**Mus musculus Aloxe3 – Hydroperoxide isomerase ALOXE3**

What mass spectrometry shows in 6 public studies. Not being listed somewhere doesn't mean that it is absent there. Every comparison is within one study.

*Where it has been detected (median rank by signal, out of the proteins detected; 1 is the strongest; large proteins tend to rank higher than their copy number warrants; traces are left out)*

- saliva | rank 900 of 2700 (1 study)
- paw skin | rank 1500 of 6900 (2 studies, 1400 to 1600)
- cardiomyocytes | rank 2100 of 5500 (1 study)

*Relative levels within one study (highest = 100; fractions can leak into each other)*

- paw skin 100

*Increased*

- cultured mouse keratinocytes co-cultured with dermal fibroblasts; Foxn1 overexpression vs GFP control, both in normoxia: 3.5x

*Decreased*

- splenic follicular B cells from mice, sorted and activated in culture with anti-IgM and IL-4 for 24 h; Myc knockout vs control: quantified only in Control (n=3)